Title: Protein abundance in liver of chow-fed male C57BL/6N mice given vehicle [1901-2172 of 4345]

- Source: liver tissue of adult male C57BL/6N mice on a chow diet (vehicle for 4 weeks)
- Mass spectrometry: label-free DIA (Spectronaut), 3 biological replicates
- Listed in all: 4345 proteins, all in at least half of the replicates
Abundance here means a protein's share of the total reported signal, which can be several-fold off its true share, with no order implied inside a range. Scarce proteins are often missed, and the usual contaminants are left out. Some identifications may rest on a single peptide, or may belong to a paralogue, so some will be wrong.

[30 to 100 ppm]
- ATP-binding cassette sub-family F member 1 (Abcf1)
- BRISC complex subunit Abraxas 2 (Abraxas2)
- Acyl-coenzyme A thioesterase 1 (Acot1)
- Alpha-centractin (Actr1a)
- Afadin (Afdn)
- Aminoacyl tRNA synthase complex-interacting multifunctional protein 2 (Aimp2)
- 1,5-anhydro-D-fructose reductase (Akr1e2)
- Fructose-bisphosphate aldolase C (Aldoc)
- Alsin (Als2)
- E3 ubiquitin-protein ligase AMFR (Amfr)
- AMP deaminase 2 (Ampd2)
- Acidic leucine-rich nuclear phosphoprotein 32 family member E (Anp32e)
- Methylthioribulose-1-phosphate dehydratase (Apip)
- Apolipoprotein A-V (Apoa5)
- Apolipoprotein C-IV (Apoc4)
- Apolipoprotein M (Apom)
- PRA1 family protein 3 (Arl6ip5)
- Ubiquitin-like-conjugating enzyme ATG3 (Atg3)
- V-type proton ATPase subunit B, brain isoform (Atp6v1b2)
- V-type proton ATPase subunit E 1 (Atp6v1e1)
- Ataxin-2 (Atxn2)
- Vesicle transport protein SEC20 (Bnip1)
- Biotinidase (Btd)
- Complement component C8 alpha chain (C8a)
- Calcium-binding protein 1 (Cabp1)
- Caspase-8 (Casp8)
- Chromobox protein homolog 3 (Cbx3)
- ADP-ribosyl cyclase/cyclic ADP-ribose hydrolase 1 (Cd38)
- Leukocyte surface antigen CD47 (Cd47)
- Macrosialin (Cd68)
- CDP-diacylglycerol--inositol 3-phosphatidyltransferase (Cdipt)
- CUGBP Elav-like family member 1 (Celf1)
- Charged multivesicular body protein 3 (Chmp3)
- Cysteine and histidine-rich domain-containing protein 1 (Chordc1)
- Creatine kinase B-type (Ckb)
- Claudin-3 (Cldn3)
- Mitochondrial disaggregase (Clpb)
- Putative lipid scramblase CLPTM1 (Clptm1)
- Cytidine monophosphate-N-acetylneuraminic acid hydroxylase (Cmah)
- Collagen alpha-1(IV) chain (Col4a1)
- COMM domain-containing protein 9 (Commd9)
- COP9 signalosome complex subunit 2 (Cops2)
- COP9 signalosome complex subunit 4 (Cops4)
- COP9 signalosome complex subunit 6 (Cops6)
- Copine-1 (Cpne1)
- Serine/threonine-protein phosphatase CPPED1 (Cpped1)
- Cysteine-rich protein 1 (Crip1)
- Adapter molecule crk (Crk)
- Quinone oxidoreductase-like protein 2 (Cryzl2)
- Casein kinase II subunit beta (Csnk2b)
- Cysteine and glycine-rich protein 1 (Csrp1)
- Cullin-2 (Cul2)
- Cytochrome P450 4B1 (Cyp4b1)
- DAZ-associated protein 1 (Dazap1)
- Nucleolar RNA helicase 2 (Ddx21)
- Protein DEK (Dek)
- Diacylglycerol O-acyltransferase 1 (Dgat1)
- ATP-dependent RNA helicase DHX15 (Dhx15)
- H/ACA ribonucleoprotein complex subunit DKC1 (Dkc1)
- Dolichol-phosphate mannosyltransferase subunit 1 (Dpm1)
- Developmentally-regulated GTP-binding protein 1 (Drg1)
- Cytoplasmic dynein 1 light intermediate chain 1 (Dync1li1)
- Dynein light chain roadblock-type 1 (Dynlrb1)
- Evolutionarily conserved signaling intermediate in Toll pathway, mitochondrial (Ecsit)
- Early endosome antigen 1 (Eea1)
- Eukaryotic translation initiation factor 1A (Eif1a)
- Eukaryotic translation initiation factor 3 subunit M (Eif3m)
- Eukaryotic translation initiation factor 4 gamma 2 (Eif4g2)
- ER membrane protein complex subunit 4 (Emc4)
- ER membrane protein complex subunit 8 (Emc8)
- EMILIN-1 (Emilin1)
- Transcription and mRNA export factor ENY2 (Eny2)
- Epidermal growth factor receptor substrate 15 (Eps15)
- Protein FAM98A (Fam98a)
- F-box only protein 22 (Fbxo22)
- Peptidyl-prolyl cis-trans isomerase FKBP5 (Fkbp5)
- Ferric-chelate reductase 1 (Frrs1)
- UDP-glucose 4-epimerase (Gale)
- H/ACA ribonucleoprotein complex subunit 1 (Gar1)
- Lysosomal acid glucosylceramidase (Gba1)
- GTP cyclohydrolase 1 (Gch1)
- Glia maturation factor beta (Gmfb)
- Mannose-1-phosphate guanylyltransferase regulatory subunit alpha (Gmppa)
- Guanine nucleotide-binding protein subunit alpha-11 (Gna11)
- Guanine nucleotide-binding protein G(i) subunit alpha-3 (Gnai3)
- Guanine nucleotide-binding protein G(I)/G(S)/G(T) subunit beta-1 (Gnb1)
- Phosphatidylinositol-glycan-specific phospholipase D (Gpld1)
- COP9 signalosome complex subunit 1 (Gps1)
- Hemoglobin subunit epsilon-Y2 (Hbb-y)
- Haloacid dehalogenase-like hydrolase domain-containing 5 (Hdhd5)
- Hypermethylated in cancer 2 protein (Hic2)
- Heterogeneous nuclear ribonucleoprotein L-like (Hnrnpll)
- Heat shock protein beta-1 (Hspb1)
- Protein HTATIP2 (Htatip2)
- Serine protease HTRA2, mitochondrial (Htra2)
- Isocitrate dehydrogenase [NAD] subunit gamma 1, mitochondrial (Idh3g)
- Interferon-induced transmembrane protein 3 (Ifitm3)
- Ig kappa chain V-II region 26-10 (Igkv1-99)
- Scaffold protein ILK (Ilk)
- Interferon regulatory factor 3 (Irf3)
- Iron-sulfur cluster assembly 2 homolog, mitochondrial (Isca2)
- Inter-alpha-trypsin inhibitor heavy chain H1 (Itih1)
- Inter alpha-trypsin inhibitor, heavy chain 4 (Itih4)
- Junction plakoglobin (Jup)
- KH domain-containing, RNA-binding, signal transduction-associated protein 1 (Khdrbs1)
- Importin subunit alpha-4 (Kpna3)
- Dolichyl-diphosphooligosaccharide--protein glycosyltransferase subunit KCP2 (Krtcap2)
- Trans-L-3-hydroxyproline dehydratase (L3hypdh)
- La-related protein 1 (Larp1)
- La-related protein 4 (Larp4)
- Lysocardiolipin acyltransferase 1 (Lclat1)
- Lectin, galactoside-binding, soluble, 3 binding protein (Lgals3bp)
- Lipase maturation factor 1 (Lmf1)
- Leucine-rich repeat-containing protein 47 (Lrrc47)
- U6 snRNA-associated Sm-like protein LSm3 (Lsm3)
- U6 snRNA-associated Sm-like protein LSm7 (Lsm7)
- Tyrosine-protein kinase Lyn (Lyn)
- LYR motif-containing protein 4 (Lyrm4)
- m-AAA protease-interacting protein 1, mitochondrial (Maip1)
- Mannosyl-oligosaccharide 1,2-alpha-mannosidase IA (Man1a1)
- Amine oxidase [flavin-containing] A (Maoa)
- Dual specificity mitogen-activated protein kinase kinase 1 (Map2k1)
- Mitogen-activated protein kinase 3 (Mapk3)
- Microtubule-associated protein RP/EB family member 1 (Mapre1)
- Methionine adenosyltransferase 2 subunit beta (Mat2b)
- Muscleblind-like protein 2 (Mbnl2/Mbnl1)
- Malonyl-CoA-acyl carrier protein transacylase, mitochondrial (Mcat)
- Protein MEMO1 (Memo1)
- Methionine aminopeptidase 1 (Metap1)
- Mitofusin-2 (Mfn2)
- MICOS complex subunit MIC13 (Micos13)
- Mitochondrial intermediate peptidase (Mipep)
- Methylmalonic aciduria type A homolog, mitochondrial (Mmaa)
- Large ribosomal subunit protein mL45 (Mrpl45)
- Small ribosomal subunit protein uS15m (Mrps15)
- Small ribosomal subunit protein bS16m (Mrps16)
- Small ribosomal subunit protein mS23 (Mrps23)
- Small ribosomal subunit protein mS27 (Mrps27)
- Ribosome-recycling factor, mitochondrial (Mrrf)
- Methylsterol monooxygenase 1 (Msmo1)
- Mitochondrial carrier homolog 1 (Mtch1)
- 5-formyltetrahydrofolate cyclo-ligase (Mthfs)
- Myb-binding protein 1A (Mybbp1a)
- Myosin-10 (Myh10)
- Myosin-14 (Myh14)
- N-alpha-acetyltransferase 50 (Naa50)
- Nucleosome assembly protein 1-like 4 (Nap1l4)
- Gamma-soluble NSF attachment protein (Napg)
- NADH dehydrogenase [ubiquinone] 1 alpha subcomplex subunit 11 (Ndufa11)
- NADH dehydrogenase [ubiquinone] 1 alpha subcomplex assembly factor 2 (Ndufaf2)
- NADH dehydrogenase [ubiquinone] 1 alpha subcomplex assembly factor 4 (Ndufaf4)
- Adaptin ear-binding coat-associated protein 1 (Necap1)
- Nuclear factor 1 C-type (Nfic)
- NIF3-like protein 1 (Nif3l1)
- Protein NipSnap homolog 2 (Nipsnap2)
- Nucleolar and coiled-body phosphoprotein 1 (Nolc1)
- Nardilysin (Nrdc)
- Sterol-4-alpha-carboxylate 3-dehydrogenase, decarboxylating (Nsdhl)
- NudC domain-containing protein 2 (Nudcd2)
- Cleavage and polyadenylation specificity factor subunit 5 (Nudt21)
- Nuclear pore complex protein Nup93 (Nup93)
- Optic atrophy 3 protein homolog (Opa3)
- Protein kinase C and casein kinase II substrate protein 3 (Pacsin3)
- Serine/threonine-protein kinase PAK 2 (Pak2)
- Mitochondrial import inner membrane translocase subunit TIM16 (Pam16)
- Protein-L-isoaspartate(D-aspartate) O-methyltransferase (Pcmt1)
- Programmed cell death protein 5 (Pdcd5)
- [Pyruvate dehydrogenase (acetyl-transferring)] kinase isozyme 1, mitochondrial (Pdk1)
- [Pyruvate dehydrogenase (acetyl-transferring)] kinase isozyme 2, mitochondrial (Pdk2)
- Xaa-Pro dipeptidase (Pepd)
- Peroxisomal membrane protein 11A (Pex11a)
- Peroxisomal membrane protein PEX16 (Pex16)
- Phosphoribosylformylglycinamidine synthase (Pfas)
- Presequence protease, mitochondrial (Pitrm1)
- Phospholipase A-2-activating protein (Plaa)
- Phospholipase B-like 1 (Plbd1)
- 5'-3' exonuclease PLD3 (Pld3)
- Perilipin-3 (Plin3)
- Plexin-B2 (Plxnb2)
- Serine/threonine-protein phosphatase 2A 55 kDa regulatory subunit B alpha isoform (Ppp2r2a)
- cAMP-dependent protein kinase catalytic subunit beta (Prkacb)
- cAMP-dependent protein kinase type I-alpha regulatory subunit (Prkar1a)
- Proteasome subunit beta type-8 (Psmb8)
- Small ribosomal subunit protein mS39 (Ptcd3)
- Serine/threonine-protein phosphatase 2A activator (Ptpa)
- Phosphatidylglycerophosphatase and protein-tyrosine phosphatase 1 (Ptpmt1)
- Poly(U)-binding-splicing factor PUF60 (Puf60)
- Transcriptional regulator protein Pur-beta (Purb)
- Uncharacterized protein C2orf72 homolog (Q9CYS6)
- Queuosine 5'-phosphate N-glycosylase/hydrolase (QNG1)
- Geranylgeranyl transferase type-2 subunit alpha (Rabggta)
- Ras-related protein Ral-A (Rala)
- Ran GTPase-activating protein 1 (Rangap1)
- RNA-binding protein 14 (Rbm14)
- RNA-binding protein 25 (Rbm25)
- RNA-binding protein 8A (Rbm8a)
- Retinol-binding protein 1 (Rbp1)
- Receptor expression-enhancing protein (Reep5)
- All-trans-retinol 13,14-reductase (Retsat)
- Mitochondrial Rho GTPase 1 (Rhot1)
- E3 ubiquitin-protein ligase RNF213 (Rnf213)
- Ribosomal protein eL22-like 1 (Rpl22l1)
- Ras-related protein R-Ras (Rras)
- Protein S100 (S100a1)
- Scaffold attachment factor B1 (Safb)
- Protein SCO1 homolog, mitochondrial (Sco1)
- Syndecan-1 (Sdc1)
- Splicing factor 3A subunit 3 (Sf3a3)
- Splicing factor 3B subunit 1 (Sf3b1)
- Splicing factor 3B subunit 3 (Sf3b3)
- Splicing factor 3B subunit 4 (Sf3b4)
- Small glutamine-rich tetratricopeptide repeat-containing protein alpha (Sgta)
- SH3 domain-binding glutamic acid-rich-like protein 3 (Sh3bgrl3)
- NAD-dependent protein deacetylase sirtuin-3 (Sirt3)
- Mitochondrial 2-oxodicarboxylate carrier (Slc25a21)
- ADP/ATP translocase 1 (Slc25a4)
- Metal cation symporter ZIP14 (Slc39a14)
- SRA stem-loop-interacting RNA-binding protein, mitochondrial (Slirp)
- U1 small nuclear ribonucleoprotein A (Snrpa)
- U2 small nuclear ribonucleoprotein A' (Snrpa1)
- U2 small nuclear ribonucleoprotein B'' (Snrpb2)
- Small nuclear ribonucleoprotein Sm D3 (Snrpd3)
- Small nuclear ribonucleoprotein F (Snrpf)
- Sorting nexin-6 (Snx6)
- Sorting nexin-9 (Snx9)
- Sorbin and SH3 domain containing 1 (Sorbs1)
- SPRY domain-containing protein 4 (Spryd4)
- Signal recognition particle 14 kDa protein (Srp14)
- Signal recognition particle 19 kDa protein (Srp19)
- Signal recognition particle 9 kDa protein (Srp9)
- Serine racemase (Srr)
- Serine/arginine repetitive matrix protein 2 (Srrm2)
- Serrate RNA effector molecule homolog (Srrt)
- StAR-related lipid transfer protein 4 (Stard4)
- Stromal interaction molecule 1 (Stim1)
- Stomatin (Stom)
- Succinyl-CoA:glutarate CoA-transferase (Sugct)
- Protein SGT1 homolog (Sugt1)
- Surfeit locus protein 1 (Surf1)
- Synapse-associated protein 1 (Syap1)
- Tapasin (Tapbp)
- Tubulin-folding cofactor B (Tbcb)
- Transducin beta-like protein 2 (Tbl2)
- L-threonine aldolase (Tha1)
- Acyl-coenzyme A thioesterase THEM4 (Them4)
- Thiamine-triphosphatase (Thtpa)
- THUMP domain-containing protein 1 (Thumpd1)
- Nucleolysin TIAR (Tial1)
- Mitochondrial import inner membrane translocase subunit Tim21 (Timm21)
- Tight junction protein 1 (Tjp1)
- Transmembrane 9 superfamily member 4 (Tm9sf4)
- Transmembrane protein 11, mitochondrial (Tmem11)
- Tropomodulin-3 (Tmod3)
- Thioredoxin-related transmembrane protein 2 (Tmx2)
- Tensin-1 (Tns1)
- Tenascin XB (Tnxb)
- Torsin-1A-interacting protein 1 (Tor1aip1)
- Tumor protein D52 (Tpd52)
- Elongation factor Ts, mitochondrial (Tsfm)
- Tubulin beta-3 chain (Tubb3)
- Ubiquitin-associated domain-containing protein 2 (Ubac2)
- Ubiquitin carboxyl-terminal hydrolase isozyme L5 (Uchl5)
- Ubiquitin recognition factor in ER-associated degradation protein 1 (Ufd1)
- Cytochrome b-c1 complex subunit 10 (Uqcr11)
- Ubiquitin carboxyl-terminal hydrolase 9X (Usp9x)
- Vacuole membrane protein 1 (Vmp1)
- Vacuolar protein-sorting-associated protein 25 (Vps25)
- Vacuolar protein sorting-associated protein 52 homolog (Vps52)
- Exportin-1 (Xpo1)
- Tyrosine--tRNA ligase, mitochondrial (Yars2)
- Protein YIPF5 (Yipf5)
- Zc3hav1